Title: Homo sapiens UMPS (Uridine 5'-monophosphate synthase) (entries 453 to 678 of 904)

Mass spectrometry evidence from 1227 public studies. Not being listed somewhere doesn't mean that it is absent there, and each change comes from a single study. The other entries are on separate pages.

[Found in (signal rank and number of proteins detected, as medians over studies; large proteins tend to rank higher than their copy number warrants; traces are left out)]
- colon goblet cells; rank 1900 of 6800 (1 study)
- hepatocyte spheroids; rank 1300 of 3200 (3 studies, 1300 to 1700)
- cortical organoids; rank 1600 of 4900 (4 studies, 1000 to 3200)
- brain endothelial cells; rank 2100 of 8500 (1 study)
- CD4+CCR6+ T cells; rank 1600 of 5000 (1 study)
- induced regulatory T cells; rank 1400 of 3500 (1 study)
- CD4+ CAR-T cells; rank 1700 of 5100 (1 study)
- microglia; rank 2000 of 7200 (1 study)
- memory T cells; rank 1700 of 5500 (1 study)
- hepatocytes; rank 1400 of 3500 (7 studies, 1300 to 2500)
- LP-1 cells; rank 2100 of 8100 (1 study)
- SK-N-SH cells (Homo sapiens with Japanese encephalitis virus); rank 1300 of 3200 (1 study)
- 451Lu cells; rank 1500 of 4000 (1 study)
- HMy2.C1R cells; rank 2100 of 7700 (1 study)
- WM-266-4 cells; rank 1200 of 2500 (1 study)
- pancreatic ductal adenocarcinoma xenograft (Homo sapiens with Mus musculus); rank 1200 of 2800 (1 study)
- colon cancer cells; rank 1800 of 6100 (1 study)
- SK-N-SH cells (Homo sapiens with West Nile virus); rank 1300 of 3200 (1 study)
- DKFZ-BT40 cells; rank 1800 of 5600 (1 study)
- retinal pigment epithelium; rank 2000 of 7100 (1 study)
- iPSC-derived astrocytes; rank 1900 of 6800 (4 studies, 1800 to 2200)
- primary hepatocytes; rank 1700 of 5400 (2 studies, 1700 to 1800)
- lung adenocarcinoma cells; rank 2000 of 7100 (2 studies, 1800 to 2200)
- U251 cells; rank 1700 of 5400 (3 studies, 1300 to 2000)
- SK-N-SH cells (Homo sapiens with Severe acute respiratory syndrome coronavirus 2); rank 1600 of 4600 (1 study)
- H292 cells; rank 970 of 1700 (1 study)
- HMEC-1 cells; rank 1400 of 3300 (1 study)
- ovarian carcinoma; rank 1600 of 4400 (1 study)
- UPMD2 cells; rank 1300 of 3200 (1 study)
- breast; rank 1800 of 5900 (3 studies, 1700 to 2800)
- transplanted colon organoids; rank 1600 of 4700 (1 study)
- trophectoderm stem cells; rank 1300 of 3000 (1 study)
- HFE cells; rank 980 of 1700 (1 study)
- LPS141 cells; rank 2000 of 6600 (1 study)
- colorectal adenoma; rank 1700 of 5200 (2 studies, 1600 to 1800)
- liver metastasis; rank 2000 of 7000 (1 study)
- RPE1 cells; rank 1300 of 3000 (5 studies, 640 to 1500)
- platelets; rank 1400 of 3500 (5 studies, 930 to 1500)
- endometrium; rank 1500 of 4000 (1 study)
- UPMM3 cells; rank 1400 of 3200 (1 study)
- keratinocytes; rank 1600 of 4100 (6 studies, 930 to 2000)
- esophagus; rank 1900 of 5800 (3 studies, 1800 to 1900)
- nasal epithelium ALI culture (Homo sapiens with Severe acute respiratory syndrome coronavirus 2); rank 1600 of 4300 (1 study)
- iPS cells; rank 1500 of 3800 (4 studies, 840 to 2000)
- liver sinusoidal endothelial cells; rank 2000 of 6800 (1 study)
- T cells; rank 1500 of 3900 (6 studies, 860 to 2100)
- THP-1 cells (Homo sapiens with Mycobacterium marinum); rank 1300 of 3100 (1 study)
- adipocytes; rank 1500 of 3700 (2 studies, 1100 to 1900)
- LN-229 cells; rank 1300 of 2900 (1 study)
- CD3+ T cells; rank 1400 of 3100 (1 study)
- IMR-32 cells; rank 1400 of 3200 (1 study)
- regulatory T cells; rank 1400 of 3100 (1 study)
- SK-HEP-1 cells; rank 1500 of 3600 (1 study)
- H1975 cells; rank 1400 of 3000 (1 study)
- peripheral blood leukocytes; rank 1600 of 4100 (1 study)
- pericytes (Homo sapiens with Human immunodeficiency virus 1 with Severe acute respiratory syndrome coronavirus 2); rank 2000 of 6500 (1 study)
- nasal epithelium ALI culture; rank 1600 of 4300 (1 study)
- lung; rank 1800 of 5300 (6 studies, 1100 to 3100)
- neurons; rank 1900 of 5800 (1 study)
- HCT-15 cells; rank 1900 of 5900 (2 studies, 660 to 3200)
- HGEK-16 gingival keratinocytes (Homo sapiens with Aggregatibacter aphrophilus); rank 1400 of 3300 (1 study)
- epidermis of skin equivalent; rank 1500 of 3700 (1 study)
- RPTEC/TERT1 cells; rank 1400 of 3300 (2 studies, 1400 to 1500)
- articular chondrocytes; rank 2100 of 7200 (1 study)
- pancreatic tumor; rank 2300 of 8200 (2 studies, 2100 to 2400)
- SK-N-SH cells; rank 1400 of 3300 (1 study)
- blood platelets; rank 1500 of 3700 (2 studies, 1300 to 1800)
- skull bone marrow; rank 1700 of 4300 (1 study)
- exocrine pancreas; rank 1900 of 5800 (2 studies, 1600 to 2200)
- PEO1 cells; rank 2000 of 6300 (1 study)
- SUIT-2 cells; rank 1200 of 2300 (2 studies, 1100 to 1300)
- intestine; rank 1300 of 2600 (1 study)
- vertebra; rank 1900 of 5700 (1 study)
- pelvis bone marrow; rank 1900 of 5500 (1 study)
- kidney tubules; rank 1800 of 5000 (1 study)
- teratoma; rank 1500 of 3400 (1 study)
- CD8+ T cells; rank 1400 of 2800 (2 studies, 1100 to 1600)
- peripheral blood AML blasts; rank 1900 of 5500 (1 study)
- HCC827 cells; rank 1700 of 4500 (2 studies, 560 to 2900)
- temporal artery; rank 1700 of 4200 (1 study)
- HEK293 Flp-In cells; rank 2400 of 8400 (1 study)
- head and neck squamous cell carcinoma tumor; rank 2500 of 9200 (1 study)
- DKFZ-BT66 cells; rank 2000 of 5700 (1 study)
- kidney; rank 1700 of 4200 (4 studies, 1400 to 3500)
- aortic endothelial cells; rank 2000 of 6100 (2 studies, 1900 to 2200)
- KM12 cells; rank 1900 of 5500 (2 studies, 1000 to 2800)
- LNCaP-abl cells; rank 1100 of 1900 (1 study)
- pericytes (Homo sapiens with Severe acute respiratory syndrome coronavirus 2); rank 2100 of 6500 (1 study)
- bronchial epithelial cells; rank 1800 of 4600 (2 studies, 1200 to 2300)
- brown adipocytes; rank 1400 of 3100 (1 study)
- lung endothelial cells; rank 2400 of 8500 (1 study)
- colon; rank 1700 of 4400 (6 studies, 1300 to 2400)
- Capan-2 cells; rank 1300 of 2400 (3 studies, 1300 to 1400)
- HGEK-16 gingival keratinocytes (Homo sapiens with Aggregatibacter actinomycetemcomitans); rank 1500 of 3300 (1 study)
- RT-112 cells; rank 1300 of 2600 (2 studies, 910 to 1700)
- podocytes; rank 1400 of 2700 (2 studies, 1200 to 1500)
- HepaRG cells; rank 1300 of 2300 (2 studies, 1100 to 1400)
- chronic lymphocytic leukemia cells; rank 1600 of 3800 (3 studies, 1400 to 2500)
- ERα-CALUX cells; rank 1800 of 4700 (1 study)
- HGEK-16 gingival keratinocytes (Homo sapiens with Aggregatibacter aphrophilus with Aggregatibacter actinomycetemcomitans); rank 1500 of 3300 (1 study)
- hCMEC/D3 cells; rank 2000 of 5500 (2 studies, 1900 to 2100)
- monocyte-derived macrophages; rank 2000 of 5700 (6 studies, 1200 to 2600)
- patient-derived glioblastoma cells; rank 1700 of 4100 (1 study)
- neural stem cell spheroids; rank 1400 of 2600 (1 study)
- ileum; rank 1600 of 3500 (1 study)
- neuroepithelial stem cells; rank 1500 of 3200 (1 study)
- coronary artery endothelial cells; rank 1800 of 4700 (3 studies, 1700 to 1900)
- mammary epithelial and breast cancer cell lines; rank 1800 of 4300 (1 study)
- kidney endothelial cells; rank 2500 of 8500 (1 study)
- OMM2.3 cells; rank 1500 of 3300 (1 study)
- PANC-1 and stellate cell co-culture; rank 1200 of 2000 (1 study)
- OV231 cells; rank 2300 of 7200 (1 study)
- blood outgrowth endothelial cells; rank 2500 of 8300 (1 study)
- cartilage chondrocytes; rank 1500 of 3100 (1 study)
- cardiac endothelial cells; rank 2500 of 8400 (1 study)
- UPMM2 cells; rank 1500 of 3000 (1 study)
- liver endothelial cells; rank 2500 of 8400 (1 study)
- Hs 766T cells; rank 1300 of 2400 (2 studies, 1200 to 1500)
- RERF-LC-KJ cells; rank 1600 of 3300 (1 study)
- fibroblasts (Homo sapiens with Human betaherpesvirus 5); rank 2300 of 6900 (1 study)
- ABC-1 cells; rank 1600 of 3300 (1 study)
- pluripotent stem cell-derived neurons; rank 1700 of 4100 (1 study)
- HMC3 cells; rank 2500 of 8100 (2 studies, 1000 to 3900)
- stem cell-derived islets; rank 1900 of 4700 (1 study)
- skin tumor; rank 2200 of 6500 (1 study)
- skin fibroblasts; rank 1800 of 4100 (8 studies, middle half 1700 to 2300)
- jejunal enterocytes; rank 2200 of 6200 (1 study)
- valve interstitial cells; rank 2400 of 7600 (1 study)
- mesenchymal stem cells; rank 2200 of 6300 (3 studies, 1200 to 2500)
- HFF-1 cells; rank 1900 of 4700 (4 studies, 1700 to 1900)
- skeletal muscle; rank 1900 of 4400 (2 studies, 1400 to 2300)
- HFF-1 cells (Homo sapiens with Human betaherpesvirus 5); rank 2000 of 5100 (1 study)
- skull; rank 1800 of 4200 (2 studies, 1600 to 2000)
- brain organoids (Homo sapiens with Oropouche virus); rank 2000 of 5200 (1 study)
- dental pulp stem cells; rank 1900 of 4400 (1 study)
- H1688 cells; rank 1300 of 2200 (1 study)
- bone marrow mesenchymal progenitor cells; rank 1700 of 3500 (1 study)
- internal thoracic artery endothelial cells; rank 1600 of 3000 (1 study)
- bone marrow plasma cells; rank 2000 of 4900 (2 studies, 1300 to 2700)
- paraganglioma; rank 1700 of 3500 (1 study)
- pancreatic tumor epithelium; rank 1600 of 3200 (1 study)
- BT40 cells; rank 1900 of 4600 (1 study)
- occipital artery; rank 1800 of 4200 (1 study)
- iPSC-derived cardiomyocytes; rank 2300 of 6500 (3 studies, 1100 to 3000)
- sperm; rank 2000 of 5000 (5 studies, 700 to 2900)
- cardiac organoids; rank 2100 of 5200 (2 studies, 1900 to 2200)
- endothelial colony forming cells; rank 2600 of 8300 (1 study)
- thyroid; rank 1300 of 1900 (1 study)
- SW1710 cells; rank 1500 of 2500 (1 study)
- olfactory neuroepithelial cells; rank 1600 of 2900 (1 study)
- astrocytes; rank 1800 of 4000 (3 studies, 1200 to 2800)
- ARPE-19 cells; rank 2400 of 6600 (2 studies, 2100 to 2600)
- CFPAC-1 cells; rank 1400 of 2300 (1 study)
- rectal cancer; rank 1800 of 4000 (1 study)
- glioblastoma tumor; rank 1600 of 3100 (1 study)
- prostate; rank 2000 of 4700 (2 studies, 1600 to 2400)
- hepatic progenitor cells; rank 1700 of 3400 (1 study)
- stratum corneum; rank 1800 of 3500 (1 study)
- epidermis; rank 1500 of 2400 (2 studies, 1400 to 1600)
- MUTZ-3 cells; rank 1900 of 4200 (1 study)
- Burkitt lymphoma tumor; rank 2100 of 4900 (1 study)
- induced hepatocytes; rank 2300 of 5900 (1 study)
- kidney cortex; rank 2100 of 4600 (2 studies)
- B cells; rank 2100 of 4900 (2 studies, 1600 to 2600)
- LGG275 astrocytoma cells; rank 2200 of 5300 (1 study)
- macrophages; rank 1800 of 3600 (2 studies, 1500 to 2200)
- colon mucosa; rank 1900 of 3700 (4 studies, 1500 to 2100)
- granulosa cells; rank 1900 of 4000 (4 studies, 1700 to 2300)
- BJ fibroblasts; rank 1500 of 2500 (1 study)
- monocytes (Homo sapiens with Zika virus); rank 1700 of 2800 (1 study)
- myoblasts; rank 1600 of 2700 (2 studies, 1200 to 2000)
- midbrain organoids; rank 2500 of 6300 (1 study)
- brainstem organoids; rank 1700 of 3000 (1 study)
- lung tumor; rank 2200 of 4700 (5 studies, 1300 to 3100)
- iPSC-derived cortical neurons; rank 2300 of 5500 (2 studies, 2100 to 2500)
- low-density neutrophils; rank 1800 of 3200 (1 study)
- hTERT-BJ-5ta fibroblasts; rank 1500 of 2300 (1 study)
- SCC13 cells; rank 2100 of 4400 (1 study)
- adipose tissue mast cells; rank 1700 of 3000 (1 study)
- brain; rank 2400 of 5700 (2 studies)
- skeletal muscle myotubes; rank 1900 of 3400 (2 studies, 1600 to 2100)
- pancreatic β-like cell spheroids; rank 1500 of 2400 (1 study)
- bone marrow mesenchymal stromal cells; rank 2200 of 4800 (2 studies, 1800 to 2600)
- pancreatic neuroendocrine neoplasm; rank 2700 of 7000 (1 study)
- skin mast cells; rank 1700 of 2900 (1 study)
- mature monocyte-derived dendritic cells; rank 2000 of 3800 (1 study)
- diffuse intrinsic pontine glioma cells; rank 1900 of 3300 (1 study)
- meibomian gland carcinoma cells; rank 2000 of 3800 (1 study)
- prefrontal cortex; rank 3000 of 8500 (1 study)
- CA1 region of hippocampus; rank 2400 of 5300 (1 study)
- jejunal mucosa; rank 2600 of 6400 (1 study)
- LX-2 cells; rank 2800 of 7300 (2 studies, 2400 to 3100)
- bone marrow stromal stem cells; rank 2000 of 3700 (1 study)
- intermediate monocytes; rank 2100 of 4100 (1 study)
- substantia nigra; rank 2400 of 5200 (1 study)
- acute myeloid leukemia cells; rank 2100 of 4300 (1 study)
- choroid plexus organoids; rank 2600 of 6300 (1 study)
- PEER cells; rank 1900 of 3400 (1 study)
- LS174T cells; rank 2200 of 4700 (2 studies, 1400 to 3100)
- intrahepatic cholangiocarcinoma cell lines; rank 1700 of 2700 (1 study)
- thyroid gland; rank 2100 of 4100 (2 studies, 2000 to 2200)
- ascending colon; rank 1600 of 2300 (1 study)
- iPSC-derived macrophages; rank 2200 of 4500 (4 studies, 1300 to 3400)
- skin; rank 2000 of 3700 (7 studies, 980 to 2400)
- differentiated neurons; rank 1900 of 3200 (1 study)
- iPSC-derived midbrain progenitor cells; rank 2700 of 6700 (1 study)
- hepatocyte-like cells; rank 1900 of 3300 (1 study)
- mature monocyte-derived dendritic cells (Homo sapiens with human herpesvirus 1); rank 2100 of 3800 (1 study)
- HSMM-C3 cells; rank 2200 of 4100 (1 study)
- AC16 cells (Homo sapiens with Severe acute respiratory syndrome coronavirus 2); rank 2200 of 4400 (1 study)
- coronary artery smooth muscle cells; rank 2000 of 3600 (2 studies, 1900 to 2200)
- iPSC-derived cardioids; rank 2300 of 4600 (1 study)
- cytotrophoblast progenitor cells; rank 1800 of 2900 (1 study)
- subcutaneous adipose tissue; rank 2400 of 4800 (2 studies, 1500 to 3200)
- H1944 cells; rank 1800 of 2700 (1 study)
- cardiac fibroblasts; rank 1900 of 3200 (2 studies, 1600 to 2300)
- melanoma tumor; rank 1800 of 2700 (1 study)
- sputum; rank 1700 of 2600 (1 study)
- 3D bone model; rank 2000 of 3300 (1 study)
- craniopharyngioma; rank 2500 of 5300 (1 study)
- skin-derived mast cells; rank 2200 of 4100 (1 study)
- CuFi-5 cells; rank 2100 of 3700 (1 study)
- nasal mucosa; rank 2200 of 4000 (1 study)
- urothelial tumor cells; rank 2100 of 3700 (1 study)
- oral squamous cell carcinoma; rank 2400 of 4600 (1 study)
- aortic smooth muscle cells; rank 2600 of 5300 (1 study)